## Mus musculus E3 ubiquitin-protein transferase MAEA (Maea) [Q4VC33]

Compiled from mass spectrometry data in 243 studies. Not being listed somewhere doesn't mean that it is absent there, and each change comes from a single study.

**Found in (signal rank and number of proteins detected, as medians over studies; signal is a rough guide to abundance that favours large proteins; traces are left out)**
- MIN6 cells	rank 370 of 8300 (1 study)
- astrocytes	rank 460 of 6200 (1 study)
- somites	rank 1300 of 7500 (1 study)
- anterior presomitic mesoderm	rank 1600 of 7500 (1 study)
- NSC-34 cells	rank 1600 of 6300 (1 study)
- N9 microglia	rank 2000 of 6300 (1 study)
- cortical astrocytes	rank 2100 of 6500 (1 study)
- posterior presomitic mesoderm	rank 2400 of 7400 (1 study)
- Paneth cells (Mus musculus with Salmonella enterica)	rank 1900 of 4600 (1 study)
- Paneth cells	rank 1900 of 4600 (1 study)
- bone marrow inflammatory monocytes	rank 2300 of 6700 (1 study)
- E0771 cells	rank 2200 of 6000 (1 study)
- spinal cord macrophages	rank 2700 of 8400 (1 study)
- MutuDC cells	rank 2400 of 6400 (1 study)
- activated CD4+ T cells	rank 2100 of 4800 (1 study)
- naive CD4+ T cells	rank 1900 of 3800 (1 study)
- Th2 cells	rank 2700 of 7200 (2 studies, 2100 to 3300)
- microglia	rank 2700 of 7000 (5 studies, 2200 to 3800)
- immortalized macrophages	rank 2300 of 4900 (1 study)
- cortical neurons	rank 2700 of 6900 (3 studies, 1900 to 4200)
- diaphragm	rank 2600 of 6100 (1 study)
- MH22a cells	rank 2600 of 6300 (1 study)
- lymph node T cells	rank 2800 of 7000 (1 study)
- activated splenocytes	rank 2400 of 5000 (1 study)
- IMG microglial cells	rank 3000 of 7700 (2 studies, 2600 to 3400)
- tenocytes	rank 2700 of 6200 (1 study)
- striatum	rank 2900 of 7200 (4 studies, 2100 to 5100)
- small cell lung cancer cells	rank 2600 of 5700 (1 study)
- midbrain	rank 2500 of 5100 (1 study)
- thalamus	rank 3300 of 8800 (1 study)
- podocytes	rank 3100 of 7400 (1 study)
- oocytes	rank 2200 of 3700 (3 studies, 2000 to 2400)
- round spermatids	rank 2800 of 6100 (2 studies, 2200 to 3400)
- late 1-cell embryo	rank 2600 of 5200 (2 studies, 2200 to 3000)
- embryo head	rank 3100 of 7400 (1 study)
- small intestine	rank 2800 of 6000 (2 studies, 2400 to 3200)
- forebrain excitatory neurons	rank 2500 of 4700 (1 study)
- lung adenocarcinoma cells	rank 2700 of 5500 (1 study)
- bone marrow neutrophils	rank 2400 of 4200 (1 study)
- spermatogonia	rank 3200 of 7300 (1 study)
- spermatocytes	rank 3100 of 7000 (1 study)
- bone marrow	rank 3300 of 7600 (2 studies, 2500 to 4100)
- MII oocytes	rank 2700 of 5200 (2 studies, 2500 to 3000)
- BV-2 cells	rank 3200 of 7100 (2 studies, 2200 to 4200)
- cortical neurons (Mus musculus with West Nile virus)	rank 2600 of 4800 (1 study)
- leukemia stem cells	rank 2900 of 6100 (2 studies, 2200 to 3700)
- blood progenitor cells	rank 3500 of 8300 (1 study)
- late 2-cell embryo	rank 2800 of 5200 (2 studies, 2300 to 3300)
- paw skin	rank 3200 of 6900 (2 studies, 2600 to 3800)
- fibroblasts	rank 3500 of 7900 (1 study)
- mIMCD3 cells	rank 2900 of 5400 (1 study)
- Neuro-2a cells	rank 3400 of 7200 (2 studies, 3000 to 3700)
- primary neurons	rank 3800 of 9200 (1 study)
- cerebral cortex	rank 3200 of 6700 (6 studies, 2900 to 4300)
- spinal cord stem cell cultures	rank 3500 of 7700 (1 study)
- C2C12 cells	rank 3400 of 7200 (1 study)
- bone marrow pro/pre-B cells	rank 2600 of 4200 (1 study)
- CD4+ T cells	rank 3400 of 7100 (7 studies, 2500 to 4300)
- heart	rank 3000 of 5400 (4 studies, 2200 to 4300)
- hippocampal neurons	rank 3500 of 7300 (2 studies, 3400 to 3500)
- T cells	rank 3400 of 6800 (2 studies, 3200 to 3600)
- full-grown oocytes	rank 2500 of 3800 (2 studies, 2200 to 2800)
- Ba/F3 cells	rank 3000 of 5300 (2 studies, 2900 to 3200)
- preosteoclasts	rank 3100 of 5600 (1 study)
- bone marrow-derived macrophages	rank 3300 of 6200 (5 studies, 2700 to 3500)
- prefrontal cortex	rank 3100 of 5600 (4 studies, 2900 to 3700)
- B16 cells	rank 3200 of 5600 (1 study)
- hippocampus	rank 3400 of 6300 (10 studies, middle half 2600 to 4600)
- corpus callosum	rank 2900 of 4500 (1 study)
- CGR8 cells	rank 3300 of 6000 (1 study)
- cerebellum	rank 3600 of 6700 (4 studies, 2500 to 4100)
- blood myeloid cells	rank 3400 of 6000 (1 study)
- J774A.1 cells	rank 3400 of 5900 (1 study)
- gonadal adipose tissue	rank 3500 of 6400 (1 study)
- bone marrow monocytes	rank 2800 of 4100 (1 study)
- embryonic fibroblasts	rank 3700 of 6900 (12 studies, middle half 3000 to 4300)
- colon (Mus musculus with Citrobacter rodentium)	rank 3100 of 4700 (1 study)
- CD8+ T cells	rank 3800 of 7100 (9 studies, middle half 3400 to 4000)
- embryonic stem cells	rank 3400 of 5900 (12 studies, middle half 3200 to 4200)
- pancreatic epithelial cells	rank 3300 of 5400 (1 study)
- NIH-3T3 cells	rank 3700 of 6800 (1 study)
- muscle stem cells	rank 3400 of 5800 (2 studies, 3300 to 3600)
- LLC cells	rank 3300 of 5500 (1 study)
- spleen	rank 3900 of 7500 (7 studies, 2900 to 5400)
- cardiac outflow tract	rank 3600 of 6200 (1 study)
- colon	rank 4500 of 9400 (2 studies, 4300 to 4600)
- cultured microglia	rank 3900 of 7000 (1 study)
- kidney	rank 3800 of 6800 (7 studies, 3500 to 5400)
- cytotoxic T cells	rank 3800 of 6700 (4 studies, 3400 to 4100)
- immortalized bone marrow-derived macrophages	rank 3700 of 6300 (1 study)
- subcutaneous white adipose tissue	rank 3600 of 6100 (1 study)
- glomerulus	rank 3600 of 6200 (2 studies, 2700 to 4600)
- thymus	rank 4100 of 7900 (2 studies, 4000 to 4300)
- brain	rank 3900 of 6900 (15 studies, middle half 3300 to 4200)
- liver	rank 3800 of 6800 (23 studies, middle half 3600 to 4400)
- B16-F10 cells	rank 4000 of 7400 (1 study)
- visceral adipose tissue	rank 4400 of 8700 (1 study)
- B cells	rank 3800 of 6800 (2 studies, 3700 to 4000)
- testis	rank 4000 of 7200 (5 studies, 2800 to 5400)
- ML-1 cells	rank 4000 of 7000 (1 study)
- peritoneal macrophages	rank 4000 of 6800 (1 study)
- RAW264.7 cells	rank 3800 of 6200 (1 study)
- subcutaneous adipose tissue	rank 4500 of 8700 (1 study)
- mini-oocytes	rank 3700 of 6000 (1 study)
- bEnd.3 cells	rank 3500 of 5300 (2 studies)
- lung	rank 4200 of 7700 (6 studies, 3500 to 4800)
- large intestine	rank 4200 of 7300 (1 study)
- brown adipose tissue	rank 4400 of 7900 (1 study)
- stomach	rank 4400 of 7700 (2 studies, 3200 to 5500)
- thoracic aorta	rank 4400 of 7900 (1 study)
- activated B cells	rank 4400 of 7800 (2 studies, 3700 to 5000)
- lung fibroblasts	rank 4200 of 7100 (1 study)
- AML cells	rank 3800 of 5600 (1 study)
- dorsal root ganglion	rank 4700 of 8800 (2 studies, 4700 to 4800)
- BMA3.1A7 cells	rank 3700 of 5500 (1 study)
- Hepa 1-6 cells	rank 4500 of 7800 (1 study)
- kidney glomerulus	rank 4800 of 8800 (1 study)
- retina	rank 4100 of 6100 (3 studies, 3500 to 4200)
- hypothalamus	rank 4300 of 6300 (3 studies, 3100 to 4800)
- mammary xenograft tumor (Homo sapiens with Mus musculus)	rank 5000 of 8100 (1 study)
- pancreas	rank 4900 of 7900 (1 study)
- liver sinusoidal endothelial cells	rank 4500 of 6500 (1 study)
- kidney tubules	rank 4600 of 6600 (1 study)
- glomeruli	rank 5600 of 9700 (1 study)
- hepatoma cells	rank 5400 of 8600 (1 study)
- gonadal white adipocytes	rank 5100 of 7600 (1 study)
- pluripotent stem cells	rank 4900 of 7000 (1 study)
- intestine	rank 5500 of 8000 (1 study)

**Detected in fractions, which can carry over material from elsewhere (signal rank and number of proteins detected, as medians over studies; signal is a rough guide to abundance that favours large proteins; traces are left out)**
- bone marrow, cytoplasm	rank 1000 of 7300 (1 study)
- C2C12 cells, nucleus	rank 1000 of 5800 (1 study)

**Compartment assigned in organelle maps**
- cytoplasm	liver

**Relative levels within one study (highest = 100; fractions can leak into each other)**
- bone marrow 100, skeletal muscle 97, brain 94, spleen 84, down to kidney 40
- paw skin 100, dorsal root ganglion 44, dorsal spinal cord 39, sciatic nerve 28
- fractions of neural stem cells: cytosol 100, whole 56, nucleus 22

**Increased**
- primary B cells from mouse lymph nodes | activated vs naive | 2.1× (n=3)
- B cells purified from lymph nodes of adult C57BL/6 mice | anti-IgM (40 h) vs naive | 1.7× (n=3)
- B cells purified from lymph nodes of adult C57BL/6 mice | anti-IgM + anti-CD40 (40 h) vs naive | 1.5× (n=3)
- B cells purified from lymph nodes of adult C57BL/6 mice | anti-IgM + IL-4 (40 h) vs naive | 1.6× (n=3)
- CD8+ T cells from wild-type mice | CD3/CD28 stimulation for 48 h vs not stimulated, Foxk1 knockout | 1.7× (n=4)
- oocytes isolated from mouse ovaries | postnatal day 5 vs day 2 | 2.3× (n=6)
- sorted blood reticulocytes of mice | Ube2h conditional knockout (Vav1-Cre) vs wild type | 1.4× (n=3)
- retina of mice | Ddx41 KI/KI knock-in vs wild type | 1.7× (n=3)

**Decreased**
- cultured early preimplantation embryos of mice | cycloheximide (9 h) vs untreated (9 h) | 2.6× (n=2)
- kidney of C57BL/6J mice | 4 weeks vs 1 week of age | 1.7× (n=10)
- cultured primary mouse mast cells | IgE and IL-4 vs untreated | 2× (n=4)
- oocyte-like cells (mini-oocytes) induced in culture from mouse embryonic stem cells vs fully grown oocytes collected from ovaries of mice | 8F mini-oocytes (day 21) vs in vivo fully grown oocytes | 1.6× (n=3)
- oocytes isolated from mouse ovaries | postnatal day 15 vs day 10 | 1.9× (n=6)
- mouse RAW264.7 macrophage cells | heat stress vs control | 1.6× (n=3)
- sorted blood reticulocytes of mice | Maea conditional knockout (Vav1-Cre) vs wild type | 30× (n=2)
- sciatic nerve of 4-week-old male mice | spared nerve injury vs sham surgery, 14 days after | 1.5× (n=6)

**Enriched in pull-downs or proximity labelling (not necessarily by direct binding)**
- anti-GFP pull-downs from mouse CAD cells | IRSp53-GFP pull-down vs GFP alone, both untreated | quantified only in IRSp53 untreated (n=5)
- anti-FLAG pull-downs from Eif4a2-knockout mouse embryonic stem cells | FLAG-Eif4a2 PTC pull-down vs empty FLAG vector | quantified only in Eif4a2 PTC (n=3)
- anti-KLF5 and control IgG immunoprecipitations from mouse E14 embryonic stem cells | KLF5 antibody pull-down vs IgG control | quantified only in ESC KLF5 (n=3)

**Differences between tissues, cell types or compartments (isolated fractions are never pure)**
- mouse neural stem cells | nucleus vs whole cell input | 2.5× lower (n=4)
- mouse neural stem cells | nucleus vs cytosol | 4.6× lower (n=4)

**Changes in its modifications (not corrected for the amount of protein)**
- S311 phosphorylation (Q4VC33): mouse Ba/F3 pro-B cells expressing JAK2 | JAK2 V617F vs wild-type JAK2, both untreated | quantified only in V617F untreated (n=4)
- Y19 phosphotyrosine (Q4VC33): mouse NMuMG mammary epithelial cells stably expressing the indicated construct | Fgfr2 lacking exon 18 vs full-length Fgfr2 | 1.7× higher (n=3)